# TARSL1 – Threonyl-tRNA synthetase-like 1, Bos taurus

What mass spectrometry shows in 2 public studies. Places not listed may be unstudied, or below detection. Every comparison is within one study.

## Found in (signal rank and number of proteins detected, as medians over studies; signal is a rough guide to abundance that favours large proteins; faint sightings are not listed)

• kidney — rank 1500 of 5200 (1 study)
• MDBK cells — rank 1200 of 3100 (1 study)
• MDBK cells (Bos taurus with Caprine alphaherpesvirus 1) — rank 1200 of 3100 (1 study)